Tat (Tyrosine aminotransferase) in Mus musculus

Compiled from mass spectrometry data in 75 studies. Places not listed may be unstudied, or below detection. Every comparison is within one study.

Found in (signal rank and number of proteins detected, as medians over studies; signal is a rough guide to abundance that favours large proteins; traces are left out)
• quadriceps muscle	no. 560 of 4000 (1 study)
• liver	no. 1600 of 5200 (68 studies, middle half 1300 to 2100)
• kidney	no. 4200 of 11000 (1 study)
• hepatocytes	no. 3700 of 7100 (2 studies, 2800 to 4600)
• brain	no. 4600 of 11000 (1 study)
• NIH-3T3 cells	no. 3800 of 6800 (1 study)
• hypothalamus	no. 3600 of 6000 (1 study)

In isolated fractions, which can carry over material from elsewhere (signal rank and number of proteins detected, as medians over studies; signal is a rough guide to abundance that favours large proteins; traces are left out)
• liver, post-nuclear supernatant	no. 980 of 3800 (1 study)

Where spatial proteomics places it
• cytoplasm	liver

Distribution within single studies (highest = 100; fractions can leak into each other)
• liver 100, kidney 11, brain 10
• liver 100, kidney 34, brain 32

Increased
• Apc/Smad4 intestinal cancer cachexia vs wild-type littermates, females — liver of C57BL/6N-background mice — 2.1-fold (n=2)
• Apc/Smad4 intestinal cancer cachexia vs wild-type littermates, males — liver of C57BL/6N-background mice — 1.6-fold (n=2)
• SEKI melanoma xenograft cachexia vs tumour-free controls, females — liver of BALB/c nude mice — 1.9-fold (n=2)
• SEKI melanoma xenograft cachexia vs tumour-free controls, males — liver of BALB/c nude mice — 1.8-fold (n=2)
• 4 weeks vs 1 week of age — liver of C57BL/6J mice — 3.2-fold (n=10)
• hepatocyte Tsc1 knockout with RagA GTP vs wild type — livers of adult female mice after 24 h fasting — 2.1-fold (n=4)
• p62 T352A knock-in vs p62 wild type, both with hepatocyte Atg7 knockout — cytoplasmic fraction of livers from 3-month-old C57BL/6 mice — 4.6-fold
• C26 tumour-bearing cachexia vs PBS control, both vehicle-treated — liver of adult male CD2F1 mice — 4.5-fold (n=4)
• long-acting glucagon analogue vs vehicle, chow diet — liver of mice — 8.9-fold (n=4)
• long-acting glucagon analogue vs vehicle, wild type on high-fat diet — liver of mice — 15-fold (n=4)
• partial hepatectomy vs control — liver of mice — 1.6-fold (n=7)

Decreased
• Lrrc58 siRNA B vs scramble siRNA — primary hepatocytes isolated from mouse liver, cultured — 1.4-fold (n=5)
• CDAHFD vs regular chow — liver of mice — 1.7-fold (n=6)
• HPRT1 DsiRNA lipid nanoparticles vs no lipid nanoparticles, LDLR knockout — liver of mice — 1.7-fold (n=3)
• high-fat diet vs normal chow diet — liver of adult male C57BL/6J mice — 3.2-fold (n=2)
• hepatocyte GR knockout vs GFP control, unfed at zeitgeber time 12 — liver of adult Nr3c1 fl/fl mice — 2.5-fold (n=6)
• hepatocyte GR knockout vs GFP control, fed at zeitgeber time 14 — liver of adult Nr3c1 fl/fl mice — 1.7-fold (n=5)
• advanced NASH (fibrotic) vs normal — liver of mice — 2.1-fold (n=8)
• hepatocyte-specific Atg7 knockout vs control — cytoplasmic fraction of livers from 3-month-old C57BL/6 mice — 3.6-fold

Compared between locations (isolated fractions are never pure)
• kidney vs liver, ZT10 — Mus musculus nuclear extract — quantified only in Liver ZT10 (n=3)
• liver vs brain — Mus musculus — 9.7-fold higher (n=2)
• liver vs brain — Mus musculus — 3.1-fold higher (n=2)
• lung vs liver, ZT10 — Mus musculus nuclear extract — quantified only in Liver ZT10 (n=3)

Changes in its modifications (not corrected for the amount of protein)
• S448 phosphorylation (Q8QZR1): hepatocyte-specific Lkb1 knockout vs wild type, refed state — liver of adult male mice refed for 4 h after an 18 h fast — 5.4-fold higher (n=3)